Title: Zinc finger CCCH domain-containing protein 18 isoform X1 (ZC3H18), Sus scrofa

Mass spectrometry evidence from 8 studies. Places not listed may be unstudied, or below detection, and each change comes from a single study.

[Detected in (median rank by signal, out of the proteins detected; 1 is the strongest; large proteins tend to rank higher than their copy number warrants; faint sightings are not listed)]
- cecum	rank 880 of 3500 (1 study)
- anterior pituitary cells	rank 2000 of 6400 (1 study)
- endometrium	rank 1800 of 5100 (1 study)
- pancreatic ductal organoids	rank 2700 of 8300 (1 study)
- lung	rank 2400 of 4600 (1 study)
- distal colon	rank 2000 of 3200 (1 study)
- proximal colon	rank 2100 of 3500 (1 study)
- pancreas	rank 3300 of 6500 (2 studies, 3200 to 3400)
- liver	rank 3900 of 5600 (1 study)